Inter-alpha-trypsin inhibitor heavy chain H5 (ITIH5), Homo sapiens

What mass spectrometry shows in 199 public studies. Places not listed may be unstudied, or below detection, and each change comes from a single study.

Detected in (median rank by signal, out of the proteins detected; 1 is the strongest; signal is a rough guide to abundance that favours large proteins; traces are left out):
* inner limiting membrane [#58 of 670 (1 study)]
* lens capsule [#75 of 680 (2 studies, 57 to 93)]
* NP/inner annulus fibrosus [#96 of 990 (1 study)]
* epiretinal membrane [#110 of 1200 (1 study)]
* nucleus pulposus [#95 of 830 (1 study)]
* inner annulus fibrosus [#120 of 970 (1 study)]
* outer annulus fibrosus [#150 of 1500 (1 study)]
* iris [#220 of 2800 (1 study)]
* aqueous humor [#150 of 740 (6 studies, 120 to 230)]
* subcutaneous adipose tissue [#430 of 3900 (3 studies, 270 to 1100)]
* glomeruli [#460 of 3800 (2 studies, 390 to 540)]
* meninges [#420 of 2800 (2 studies, 200 to 640)]
* visceral adipose tissue [#420 of 2400 (2 studies, 330 to 520)]
* glomerulus [#380 of 1800 (5 studies, 280 to 1400)]
* cerebrospinal fluid [#270 of 760 (26 studies, middle half 190 to 310)]
* infrarenal aorta [#480 of 2300 (1 study)]
* vitreous humor [#260 of 600 (4 studies, 170 to 330)]
* amniotic fluid [#500 of 1700 (2 studies)]
* thoracic aorta [#1000 of 6800 (1 study)]
* kidney cortex [#760 of 3600 (2 studies, 490 to 1000)]
* carotid artery [#590 of 2200 (1 study)]
* carotid atherosclerotic plaque [#720 of 3000 (2 studies, 530 to 910)]
* synovial membrane [#1100 of 7000 (1 study)]
* colon mucosa [#830 of 3100 (2 studies, 620 to 1000)]
* kidney tubules [#1100 of 5000 (1 study)]
* urinary bladder [#1100 of 4600 (1 study)]
* femoral artery [#1000 of 3600 (1 study)]
* kidney tubulointerstitium [#1400 of 6800 (1 study)]
* occipital artery [#1100 of 4200 (1 study)]
* medulloblastoma [#1600 of 7700 (2 studies, 1400 to 1800)]
* craniopharyngioma [#1100 of 3600 (1 study)]
* anterior lens capsule [#1300 of 5500 (1 study)]
* lentoid bodies [#1800 of 8700 (1 study)]
* medulloblastoma tumor [#1800 of 8300 (1 study)]
* skull bone marrow [#1300 of 4300 (1 study)]
* iPSC-derived cardioids [#1400 of 4600 (1 study)]
* trigeminal ganglion [#1000 of 2300 (1 study)]
* breast [#1400 of 3900 (4 studies, 410 to 4000)]
* intervertebral disc [#810 of 1400 (1 study)]
* exocrine pancreas [#1900 of 6700 (1 study)]
* placenta barrier model [#1900 of 7000 (1 study)]
* adipocytes [#1400 of 3700 (2 studies, 890 to 1900)]
* A-498 cells [#2000 of 7400 (1 study)]
* iPSC-derived retinal pigment epithelium [#2100 of 7600 (1 study)]
* temporal artery [#1600 of 4200 (1 study)]
* white matter [#2000 of 6900 (1 study)]
* colon [#1700 of 4400 (3 studies, 1500 to 3000)]
* skeletal muscle [#1400 of 3100 (8 studies, middle half 1100 to 1700)]
* bile duct [#1800 of 4600 (1 study)]
* type 2 skeletal muscle fibers [#1200 of 1900 (1 study)]
* kidney [#1800 of 4200 (4 studies, 1700 to 2900)]
* midbrain organoids [#2200 of 6300 (1 study)]
* prefrontal cortex [#2500 of 8500 (1 study)]
* mural thrombus [#1200 of 1700 (1 study)]
* placental villi [#1600 of 3200 (1 study)]
* thyroid gland [#1800 of 4100 (2 studies, 1800 to 1900)]
* heart [#1900 of 4400 (2 studies, 940 to 2900)]
* choroid plexus organoids [#2300 of 6300 (1 study)]
* melanoma [#2300 of 6100 (2 studies, 1600 to 3000)]
* placental villi (Homo sapiens with Zika virus) [#1700 of 3200 (1 study)]
* type 1 skeletal muscle fibers [#1300 of 1900 (1 study)]
* retinal pigment epithelium [#2500 of 7100 (1 study)]
* head and neck squamous cell carcinoma tumor [#2900 of 9200 (1 study)]
* exocrine pancreas parenchyma [#2300 of 5900 (1 study)]
* meningioma [#1400 of 2100 (1 study)]
* myocardium [#2400 of 6000 (1 study)]
* interventricular septum [#2300 of 5400 (1 study)]
* soleus muscle [#2200 of 4700 (2 studies, 2200 to 2300)]
* pancreatic islets [#2800 of 6900 (1 study)]
* lung [#2600 of 5800 (3 studies, 2000 to 5100)]
* skull [#2200 of 4200 (2 studies, 1100 to 3300)]
* paraganglioma [#2000 of 3500 (1 study)]
* cultured adipocytes [#2700 of 6000 (1 study)]
* olfactory mucosa [#2000 of 3300 (1 study)]
* left ventricle [#2900 of 6700 (2 studies, 2200 to 3500)]
* left ventricle myocardium [#1900 of 2800 (1 study)]
* heart left ventricle [#2700 of 5500 (3 studies, 1700 to 5100)]
* pancreatic stroma [#2700 of 5300 (1 study)]
* olfactory bulb [#2100 of 3300 (1 study)]
* colorectal tumor [#3000 of 6600 (2 studies, 1300 to 4600)]
* aortic valve [#2300 of 3800 (1 study)]
* dermal fibroblasts [#2800 of 5800 (2 studies, 2000 to 3600)]
* tonsil [#2700 of 5000 (1 study)]
* skin [#2600 of 4700 (5 studies, 850 to 3300)]
* tumor [#3100 of 6200 (1 study)]
* pancreatic neuroendocrine neoplasm [#3400 of 7000 (1 study)]
* Burkitt lymphoma tumor [#2800 of 4900 (1 study)]
* nasal mucosa [#2600 of 4000 (1 study)]
* substantia nigra [#3000 of 5200 (1 study)]
* perirhinal cortex [#3000 of 4900 (1 study)]
* frontal cortex [#3200 of 5500 (2 studies, 2900 to 3500)]
* glioblastoma cells [#3700 of 7200 (3 studies, 2900 to 4600)]
* pancreatic tumor [#3900 of 7600 (1 study)]
* temporal cortex [#3400 of 5300 (1 study)]
* esophagus [#3600 of 5900 (2 studies, 3500 to 3700)]
* breast tumor [#3800 of 5800 (2 studies, 3000 to 4600)]
* cerebral cortex [#3800 of 5600 (3 studies, 2400 to 3900)]
* HepG2 cells [#4600 of 6700 (2 studies, 3300 to 5900)]
* transplanted colon organoids [#4600 of 6700 (1 study)]
* SK-MEL-28 cells [#6800 of 11000 (1 study)]

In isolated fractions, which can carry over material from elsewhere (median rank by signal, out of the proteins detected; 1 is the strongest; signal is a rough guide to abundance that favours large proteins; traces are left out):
* cerebral cortex, microvessels [#140 of 6100 (1 study)]
* cerebrospinal fluid, extracellular vesicles [#68 of 1300 (1 study)]
* vitreous humor, depleted of abundant proteins [#59 of 210 (1 study)]
* adipocytes, culture medium [#180 of 1600 (1 study)]
* blood plasma, depleted of abundant proteins [#220 of 2200 (3 studies, 180 to 710)]
* cerebrospinal fluid, depleted of abundant proteins [#190 of 1400 (2 studies, 160 to 230)]
* cerebrospinal fluid, bead-enriched fraction [#180 of 880 (1 study)]
* brain microvessels, microvessels [#290 of 1600 (1 study)]
* hippocampus, lysis buffer extract [#620 of 4300 (1 study)]
* JEG-3 cells, extracellular vesicles [#450 of 1600 (1 study)]
* JEG-3 cells, extracellular vesicles (Homo sapiens with Zika virus) [#460 of 1600 (1 study)]
* mesenchymal stromal cells, extracellular vesicles [#560 of 2200 (1 study)]
* aorta, heparin cation exchange peak [#540 of 1900 (1 study)]
* retina, RIPA buffer extract [#860 of 4600 (1 study)]
* stem cells from human exfoliated deciduous teeth, culture medium [#600 of 2100 (1 study)]
* retina, lysis buffer extract [#1100 of 4400 (1 study)]

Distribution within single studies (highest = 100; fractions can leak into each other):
* white adipose tissue 100, adipocytes 17, stromal vascular fraction 16
* fractions of aorta: heparin cation exchange peak 100, whole extract 47, anion exchange late peak 22

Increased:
* 0.1% blood spike-in vs no blood, in cerebrospinal fluid from human donors: 1.6× (n=4)
* rosiglitazone vs solvent control, in adipocytes differentiated in culture from stromal vascular fraction cells of human subcutaneous adipose tissue: 11× (n=7)
* cerebral amyloid angiopathy vs non-demented controls (Braak 0-3), in frontal cortex tissue homogenates from human donors: 1.6× (n=5)
* rosiglitazone vs DMSO (4 days), in in vitro differentiated human SGBS adipocytes: 2.6× (n=4)
* rosiglitazone vs DMSO (8 days), in in vitro differentiated human SGBS adipocytes: 3.3× (n=3)
* 10 µM TBBPS vs DMSO (8 days), in in vitro differentiated human SGBS adipocytes: 2× (n=4)
* 10 µM TCBPS vs DMSO (8 days), in in vitro differentiated human SGBS adipocytes: 1.7× (n=4)
* recipients 4 weeks after transplantation vs donors before transplantation, in urine of people in living kidney transplantation: 2× (n=23)

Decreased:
* actinomycin D + nutlin-3a vs untreated, in human A549 lung carcinoma cells (lysate): 2.8× (n=3)
* adrenocortical tumour vs normal adrenal tissue, in adrenal gland tissue from children: 2.2× (n=32)
* term vs second trimester gestation, in extracellular vesicles isolated from human amniotic fluid: 3.1× (n=6)
* triple-negative breast tumor vs matched adjacent non-tumor tissue, in surgically resected breast tissue from patients with triple-negative breast cancer: 8.4× (n=9)
* subarachnoid hemorrhage vs control, in cerebrospinal fluid from human patients: 1.6× (n=4)
* colorectal cancer tumor vs adjacent normal tissue, in colon tissue from colorectal cancer patients: 1.9× (n=45)
* PRMT6 knockout vs wild type, in human HepG2 cells: 1.6× (n=3)
* PRMT6 knockout vs none, both in JMJD5 knockout cells, in human HepG2 cells: 1.6× (n=3)
* iPSC 201B7 vs parental dermal fibroblasts, in human induced pluripotent stem cells 201B7 vs human dermal fibroblasts HDF1388 in culture: quantified only in Fibroblasts (n=3)
* aneurysm tissue without thrombus vs control aorta, in infrarenal abdominal aorta tissue from human adults: 6× (n=5)
* passage 0 vs day 17 of differentiation, in human induced pluripotent stem cells differentiated into keratinocytes in culture: 1.9× (n=5)
* hypoxia (1% O2, 48 h) then 5-day normoxic recovery vs normoxia at day 25, in iPSC-derived kidney organoids at day 25 of differentiation: 1.6× (n=4)
* hepatocellular carcinoma vs intrahepatic cholangiocarcinoma on normal liver, in fresh-frozen tumour tissue from patients with liver or bile duct cancers: 4.1× (n=6)
* lung tumor vs normal tumor-adjacent tissue, in lung tissue of non-small cell lung cancer patients: 2.1× (n=25)
* large cell carcinoma vs adenocarcinoma, in early-stage non-small cell lung cancer tumours: 1.4× (n=22)
* large cell neuroendocrine carcinoma vs adenocarcinoma, in early-stage non-small cell lung cancer tumours: 1.3× (n=10)
* IFNγ (250 U/ml, 48 h) vs untreated, in human MD55A3 melanoma cells: quantified only in Untreated (n=2)
* 12 h after enzymatic dissociation vs undissociated monolayer, in human induced pluripotent stem cell-derived retinal pigment epithelium monolayers: 3.4× (n=3)
* 48 h after enzymatic dissociation vs undissociated monolayer, in human induced pluripotent stem cell-derived retinal pigment epithelium monolayers: 2.8× (n=3)
* 10 µM TBBPA vs DMSO (8 days), in in vitro differentiated human SGBS adipocytes: 1.6× (n=4)
* fibroid vs myometrium, in uterine fibroid tissue from women undergoing surgery vs uterine myometrium tissue from women undergoing surgery for uterine fibroids: 1.8× (n=39)
* reconditioning with whole blood vs decellularized, in tissue-engineered human veins: 1.3× (n=15)

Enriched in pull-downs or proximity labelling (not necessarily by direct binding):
* AHA-labeled newly synthesized protein enrichment vs methionine-only negative control, both untreated, in newly synthesized proteins enriched by click chemistry from culture medium of human A375 melanoma cells: quantified only in AHA control (n=4)
* Env BioID vs negative control, in BioID proximity-labelled proteins from human T-REx HEK293 cells: 4× (n=4)
* NS2A BioID vs negative control, in BioID proximity-labelled proteins from human T-REx HEK293 cells: 5× (n=3)
* NS4A BioID vs negative control, in BioID proximity-labelled proteins from human T-REx HEK293 cells: 4.4× (n=4)
* NS4B BioID vs negative control, in BioID proximity-labelled proteins from human T-REx HEK293 cells: 3.8× (n=4)

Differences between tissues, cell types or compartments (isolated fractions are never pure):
* isolated cerebral vessels vs bulk cortical tissue, in cortical brain tissue of healthy adult humans: 27× higher (n=4)
* extracellular vesicles vs input CSF, in Homo sapiens cerebrospinal fluid: 2.6× higher (n=2, technical repeats)
* islets vs exocrine tissue, non-pregnant, in Homo sapiens: 1.6× lower (n=6)
* skull vs pelvis, in Homo sapiens: 1.8× higher (n=15)
* visceral vs subcutaneous adipose tissue, in Homo sapiens: 2.6× lower (n=32)
* whole adipose tissue vs stromal vascular fraction, in Homo sapiens: 6.1× higher (n=7)